== TGGT1_278390 – Toxoplasma gondii family A protein, Toxoplasma gondii ==

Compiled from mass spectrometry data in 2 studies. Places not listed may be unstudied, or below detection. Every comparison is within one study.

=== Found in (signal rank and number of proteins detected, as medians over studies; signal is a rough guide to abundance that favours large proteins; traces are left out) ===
- tachyzoites [rank 2000 of 4400 (1 study)]

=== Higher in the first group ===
- 1% oxygen vs 21% oxygen, in parasites with wild-type TgPRO [Toxoplasma gondii tachyzoites (RH dKU80 background) complemented with TgPRO, grown in human fibroblasts and isolated]: 2.5× (n=3)
- 1% oxygen vs 21% oxygen, in parasites with RNA-binding-deficient TgPRO mutant [Toxoplasma gondii tachyzoites (RH dKU80 background) complemented with TgPRO, grown in human fibroblasts and isolated]: 1.7× (n=3)